Title: Bos taurus PYCARD Apoptosis-associated speck-like protein containing a CARD [ENSBTAP00000027359]

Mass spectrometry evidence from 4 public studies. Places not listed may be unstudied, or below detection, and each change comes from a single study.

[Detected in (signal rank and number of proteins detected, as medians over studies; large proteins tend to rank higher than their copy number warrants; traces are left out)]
• kidney | #1000 of 5200 (1 study)
• milk somatic cells | #1000 of 1500 (1 study)
• peripheral blood lymphocytes | #1300 of 1900 (1 study)
• submandibular gland | #2100 of 3100 (1 study)

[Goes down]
• peripheral blood lymphocytes of cows whose calves had bovine neonatal pancytopenia (immune deviant phenotype) | pokeweed mitogen (48 h) vs unstimulated, in BNP immune deviant cows | 3.7× (n=2)